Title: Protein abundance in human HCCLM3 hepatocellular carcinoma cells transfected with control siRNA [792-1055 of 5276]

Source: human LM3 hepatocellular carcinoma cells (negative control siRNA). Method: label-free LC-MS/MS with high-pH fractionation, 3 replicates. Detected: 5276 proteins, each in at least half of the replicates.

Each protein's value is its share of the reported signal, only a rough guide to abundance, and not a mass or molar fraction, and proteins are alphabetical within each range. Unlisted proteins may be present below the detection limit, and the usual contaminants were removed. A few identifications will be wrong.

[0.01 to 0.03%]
- ABCF2 (ATP-binding cassette sub-family F member 2)
- ACBD3 (Golgi resident protein GCP60)
- ACIN1 (Apoptotic chromatin condensation inducer in the nucleus)
- ACO2 (Aconitate hydratase, mitochondrial)
- ACOT9 (Acyl-coenzyme A thioesterase 9, mitochondrial)
- AHCTF1 (Protein ELYS)
- AHNAK2 (Protein AHNAK2)
- AIMP2 (Aminoacyl tRNA synthase complex-interacting multifunctional protein 2)
- AKR1C1 (Aldo-keto reductase family 1 member C1)
- ALDH2 (Aldehyde dehydrogenase, mitochondrial)
- ALYREF (THO complex subunit 4)
- ANP32B (Acidic leucine-rich nuclear phosphoprotein 32 family member B)
- ANXA6 (Annexin A6)
- ARHGAP1 (Rho GTPase-activating protein 1)
- ARL8B (ADP-ribosylation factor-like protein 8B)
- ATAD3A (ATPase family AAA domain-containing protein 3A)
- ATAD3B (ATPase family AAA domain-containing protein 3B)
- ATL3 (Atlastin-3)
- ATP5F1C (ATP synthase F(1) complex subunit gamma, mitochondrial)
- ATP5PB (ATP synthase peripheral stalk subunit b, mitochondrial)
- ATP5PD (ATP synthase peripheral stalk subunit d, mitochondrial)
- ATRIP (ATR-interacting protein)
- ATXN10 (Ataxin-10)
- BAG6 (Large proline-rich protein BAG6)
- BAZ1B (Tyrosine-protein kinase BAZ1B)
- BCAS2 (Pre-mRNA-splicing factor SPF27)
- BCCIP (BRCA2 and CDKN1A-interacting protein)
- BOLA2 (BolA-like protein 2)
- CAPN1 (Calpain-1 catalytic subunit)
- CAPNS1 (Calpain small subunit 1)
- CARHSP1 (Calcium-regulated heat-stable protein 1)
- CBX5 (Chromobox protein homolog 5)
- CD55 (Complement decay-accelerating factor)
- CDC37 (Hsp90 co-chaperone Cdc37)
- CDKN2A (Cyclin-dependent kinase inhibitor 2A)
- CDV3 (Protein CDV3 homolog)
- CIAO1 (Probable cytosolic iron-sulfur protein assembly protein CIAO1)
- CKAP5 (Cytoskeleton-associated protein 5)
- CMPK1 (UMP-CMP kinase)
- CNDP2 (Cytosolic non-specific dipeptidase)
- CNN2 (Calponin-2)
- CNPY2 (Protein canopy homolog 2)
- COASY (Bifunctional coenzyme A synthase)
- CORO1C (Coronin-1C)
- COX4I1 (Cytochrome c oxidase subunit 4 isoform 1, mitochondrial)
- COX6B1 (Cytochrome c oxidase subunit 6B1)
- CPNE1 (Copine-1)
- CPT1A (Carnitine O-palmitoyltransferase 1, liver isoform)
- CSNK2A2 (Casein kinase II subunit alpha')
- CSTF1 (Cleavage stimulation factor subunit 1)
- CTNND1 (Catenin delta-1)
- CTR9 (RNA polymerase-associated protein CTR9 homolog)
- CTTN (Src substrate cortactin)
- CUL4B (Cullin-4B)
- CUTA (Protein CutA)
- CYFIP1 (Cytoplasmic FMR1-interacting protein 1)
- CYRIB (CYFIP-related Rac1 interactor B)
- DAB2 (Disabled homolog 2)
- DCTN1 (Dynactin subunit 1)
- DCTN2 (Dynactin subunit 2)
- DDX11L8/DDX11/DDX12P (Putative ATP-dependent DNA helicase DDX11-like protein 8)
- DEK (Protein DEK)
- DHX30 (ATP-dependent RNA helicase DHX30)
- DKC1 (H/ACA ribonucleoprotein complex subunit DKC1)
- DNAJA2 (DnaJ homolog subfamily A member 2)
- DNAJB1 (DnaJ homolog subfamily B member 1)
- DYNC1LI2 (Cytoplasmic dynein 1 light intermediate chain 2)
- EBNA1BP2 (Probable rRNA-processing protein EBP2)
- ECH1 (Delta(3,5)-Delta(2,4)-dienoyl-CoA isomerase, mitochondrial)
- EFHD2 (EF-hand domain-containing protein D2)
- EHD1 (EH domain-containing protein 1)
- EIF2AK2 (Interferon-induced, double-stranded RNA-activated protein kinase)
- EIF3E (Eukaryotic translation initiation factor 3 subunit E)
- EIF3J (Eukaryotic translation initiation factor 3 subunit J)
- EIF4H (Eukaryotic translation initiation factor 4H)
- EIF5 (Eukaryotic translation initiation factor 5)
- ELAVL1 (ELAV-like protein 1)
- ESD (S-formylglutathione hydrolase)
- ETHE1 (Persulfide dioxygenase ETHE1, mitochondrial)
- FAM120A (Constitutive coactivator of PPAR-gamma-like protein 1)
- FAM50A (Protein FAM50A)
- FARSA (Phenylalanine--tRNA ligase alpha subunit)
- FARSB (Phenylalanine--tRNA ligase beta subunit)
- FERMT2 (Fermitin family homolog 2)
- FKBP10 (Peptidyl-prolyl cis-trans isomerase FKBP10)
- FTH1 (Ferritin heavy chain)
- G3BP2 (Ras GTPase-activating protein-binding protein 2)
- GAPVD1 (GTPase-activating protein and VPS9 domain-containing protein 1)
- GCLC (Glutamate--cysteine ligase catalytic subunit)
- GEMIN5 (Gem-associated protein 5)
- GLRX3 (Glutaredoxin-3)
- GNB1 (Guanine nucleotide-binding protein G(I)/G(S)/G(T) subunit beta-1)
- GNL3 (Guanine nucleotide-binding protein-like 3)
- GNPNAT1 (Glucosamine 6-phosphate N-acetyltransferase)
- GRHPR (Glyoxylate reductase/hydroxypyruvate reductase)
- GRWD1 (Glutamate-rich WD repeat-containing protein 1)
- GSTK1 (Glutathione S-transferase kappa 1)
- GSTM1 (Glutathione S-transferase Mu 1)
- GTF2I (General transcription factor II-I)
- GTPBP4 (GTP-binding protein 4)
- GYS1 (Glycogen [starch] synthase, muscle)
- HAT1 (Histone acetyltransferase type B catalytic subunit)
- HEATR1 (HEAT repeat-containing protein 1)
- HECTD1 (E3 ubiquitin-protein ligase HECTD1)
- HERC5 (E3 ISG15--protein ligase HERC5)
- HMGA1 (High mobility group protein HMG-I/HMG-Y)
- HPCAL1/HPCA (Hippocalcin-like protein 1)
- HTATIP2 (Protein HTATIP2)
- IDE (Insulin-degrading enzyme)
- IFIT1 (Antiviral innate immune response effector IFIT1)
- IGF2R (Cation-independent mannose-6-phosphate receptor)
- INF2 (Inverted formin-2)
- IPO4 (Importin-4)
- IPO9 (Importin-9)
- IRF2BP2 (Interferon regulatory factor 2-binding protein 2)
- ITGA5 (Integrin alpha-5)
- IWS1 (Protein IWS1 homolog)
- LRRC47 (Leucine-rich repeat-containing protein 47)
- LRRFIP1 (Leucine-rich repeat flightless-interacting protein 1)
- LUC7L2 (Putative RNA-binding protein Luc7-like 2)
- LUC7L3 (Luc7-like protein 3)
- MARCKS (Myristoylated alanine-rich C-kinase substrate)
- MAT2B (Methionine adenosyltransferase 2 subunit beta)
- MCFD2 (Multiple coagulation factor deficiency protein 2)
- MGST1 (Microsomal glutathione S-transferase 1)
- MISP (Mitotic interactor and substrate of PLK1)
- MTA2 (Metastasis-associated protein MTA2)
- MTDH (Protein LYRIC)
- MYG1 (MYG1 exonuclease)
- NAE1 (NEDD8-activating enzyme E1 regulatory subunit)
- NAXE (NAD(P)H-hydrate epimerase)
- NCAPD2 (Condensin complex subunit 1)
- NCBP1 (Nuclear cap-binding protein subunit 1)
- NCOR2 (Nuclear receptor corepressor 2)
- NDUFS2 (NADH dehydrogenase [ubiquinone] iron-sulfur protein 2, mitochondrial)
- NFKB2 (Nuclear factor NF-kappa-B p100 subunit)
- NMT1 (Glycylpeptide N-tetradecanoyltransferase 1)
- NOMO2/NOMO3 (BOS complex subunit NOMO2)
- NRDC (Nardilysin)
- NSF (Vesicle-fusing ATPase)
- NUBP2 (Cytosolic Fe-S cluster assembly factor NUBP2)
- NUCB1 (Nucleobindin-1)
- NUP153 (Nuclear pore complex protein Nup153)
- NUP205 (Nuclear pore complex protein Nup205)
- NUP214 (Nuclear pore complex protein Nup214)
- NUP93 (Nuclear pore complex protein Nup93)
- NUP98 (Nuclear pore complex protein Nup98-Nup96)
- OTUB1 (Ubiquitin thioesterase OTUB1)
- OXSR1 (Serine/threonine-protein kinase OSR1)
- PABPC4 (Polyadenylate-binding protein 4)
- PCYOX1 (Prenylcysteine oxidase 1)
- PDK3 ([Pyruvate dehydrogenase (acetyl-transferring)] kinase isozyme 3, mitochondrial)
- PDLIM5 (PDZ and LIM domain protein 5)
- PDS5A (Sister chromatid cohesion protein PDS5 homolog A)
- PHGDH (D-3-phosphoglycerate dehydrogenase)
- PITRM1 (Presequence protease, mitochondrial)
- PKN2 (Serine/threonine-protein kinase N2)
- PLAA (Phospholipase A-2-activating protein)
- PMPCA (Mitochondrial-processing peptidase subunit alpha)
- POR (NADPH--cytochrome P450 reductase)
- PPL (Periplakin)
- PPP2R2A (Serine/threonine-protein phosphatase 2A 55 kDa regulatory subunit B alpha isoform)
- PRKCI (Protein kinase C iota type)
- PRMT5 (Protein arginine N-methyltransferase 5)
- PRPF6 (Pre-mRNA-processing factor 6)
- PSMA2 (Proteasome subunit alpha type-2)
- PSMB4 (Proteasome subunit beta type-4)
- PSMD12 (26S proteasome non-ATPase regulatory subunit 12)
- PSME3 (Proteasome activator complex subunit 3)
- PTGES2 (Prostaglandin E synthase 2)
- PTPN23 (Tyrosine-protein phosphatase non-receptor type 23)
- PWP1 (Periodic tryptophan protein 1 homolog)
- PYGL (Glycogen phosphorylase, liver form)
- RAB5C (Ras-related protein Rab-5C)
- RAD23B (UV excision repair protein RAD23 homolog B)
- RANGAP1 (Ran GTPase-activating protein 1)
- RAP1A (Ras-related protein Rap-1A)
- RFC5 (Replication factor C subunit 5)
- RHOG (Rho-related GTP-binding protein RhoG)
- RPA1 (Replication protein A 70 kDa DNA-binding subunit)
- RPL13A (Large ribosomal subunit protein uL13)
- RPL22 (Large ribosomal subunit protein eL22)
- RPL27 (Large ribosomal subunit protein eL27)
- RPL31 (Large ribosomal subunit protein eL31)
- RPL32 (Large ribosomal subunit protein eL32)
- RPS15 (Small ribosomal subunit protein uS19)
- RPS17 (Small ribosomal subunit protein eS17)
- RPS21 (Small ribosomal subunit protein eS21)
- RPS26/RPS26P11 (Small ribosomal subunit protein eS26)
- RPS6KA3 (Ribosomal protein S6 kinase alpha-3)
- RTRAF (RNA transcription, translation and transport factor protein)
- SAFB2 (Scaffold attachment factor B2)
- SARNP (SAP domain-containing ribonucleoprotein)
- SCYL1 (N-terminal kinase-like protein)
- SEC22B (Vesicle-trafficking protein SEC22b)
- SEC23A (Protein transport protein Sec23A)
- SEC23B (Protein transport protein Sec23B)
- SEC24C (Protein transport protein Sec24C)
- SEC24D (Protein transport protein Sec24D)
- SEPTIN9 (Septin-9)
- SERPINB5 (Serpin B5)
- SERPINB6 (Serpin B6)
- SKP1 (S-phase kinase-associated protein 1)
- SLC25A13 (Electrogenic aspartate/glutamate antiporter SLC25A13, mitochondrial)
- SLC2A1 (Solute carrier family 2, facilitated glucose transporter member 1)
- SMARCA5 (SWI/SNF-related matrix-associated actin-dependent regulator of chromatin subfamily A member 5)
- SMC1A (Structural maintenance of chromosomes protein 1A)
- SMC2 (Structural maintenance of chromosomes protein 2)
- SNCA (Alpha-synuclein)
- SNRNP70 (U1 small nuclear ribonucleoprotein 70 kDa)
- SNRPA1 (U2 small nuclear ribonucleoprotein A')
- SNRPD3 (Small nuclear ribonucleoprotein Sm D3)
- SOAT1 (Sterol O-acyltransferase 1)
- SRP9 (Signal recognition particle 9 kDa protein)
- SRPK1 (SRSF protein kinase 1)
- SRPRA (Signal recognition particle receptor subunit alpha)
- SRRM1 (Serine/arginine repetitive matrix protein 1)
- SRSF11 (Serine/arginine-rich splicing factor 11)
- SRSF6 (Serine/arginine-rich splicing factor 6)
- STOML2 (Stomatin-like protein 2, mitochondrial)
- SUCLG2 (Succinate--CoA ligase [GDP-forming] subunit beta, mitochondrial)
- SULT1A4/SULT1A3 (Sulfotransferase 1A4)
- SUPT5H (Transcription elongation factor SPT5)
- SWAP70 (Switch-associated protein 70)
- TARDBP (TAR DNA-binding protein 43)
- TBL3 (Transducin beta-like protein 3)
- TCERG1 (Transcription elongation regulator 1)
- TECR (Very-long-chain enoyl-CoA reductase)
- THOC3 (THO complex subunit 3)
- TIMM44 (Mitochondrial import inner membrane translocase subunit TIM44)
- TKFC (Triokinase/FMN cyclase)
- TMED10 (Transmembrane emp24 domain-containing protein 10)
- TOMM22 (Mitochondrial import receptor subunit TOM22 homolog)
- TOMM40 (Mitochondrial import receptor subunit TOM40 homolog)
- TOMM70 (Mitochondrial import receptor subunit TOM70)
- TP53BP1 (TP53-binding protein 1)
- TPD52 (Tumor protein D52)
- TPP2 (Tripeptidyl-peptidase 2)
- TRIM29 (Tripartite motif-containing protein 29)
- TRMT112 (Multifunctional methyltransferase subunit TRM112-like protein)
- TTLL12 (Tubulin--tyrosine ligase-like protein 12)
- TWF2 (Twinfilin-2)
- TXNDC17 (Thioredoxin domain-containing protein 17)
- TXNL1 (Thioredoxin-like protein 1)
- UBA3 (NEDD8-activating enzyme E1 catalytic subunit)
- UBA6 (Ubiquitin-like modifier-activating enzyme 6)
- UCHL3 (Ubiquitin carboxyl-terminal hydrolase isozyme L3)
- UMPS (Uridine 5'-monophosphate synthase)
- UQCRFS1/UQCRFS1P1 (Cytochrome b-c1 complex subunit Rieske, mitochondrial)
- UQCRH/UQCRHL (Cytochrome b-c1 complex subunit 6, mitochondrial)
- USO1 (General vesicular transport factor p115)
- USP10 (Ubiquitin carboxyl-terminal hydrolase 10)
- USP7 (Ubiquitin carboxyl-terminal hydrolase 7)
- VAPA (Vesicle-associated membrane protein-associated protein A)
- VAV2 (Guanine nucleotide exchange factor VAV2)
- VDAC3 (Non-selective voltage-gated ion channel VDAC3)
- VPS26A (Vacuolar protein sorting-associated protein 26A)
- XPO5 (Exportin-5)
- XPO7 (Exportin-7)
- YARS2 (Tyrosine--tRNA ligase, mitochondrial)
- YLPM1 (YLP motif-containing protein 1)
- YWHAG (14-3-3 protein gamma)
- ZFR (Zinc finger RNA-binding protein)
- ZMPSTE24 (CAAX prenyl protease 1 homolog)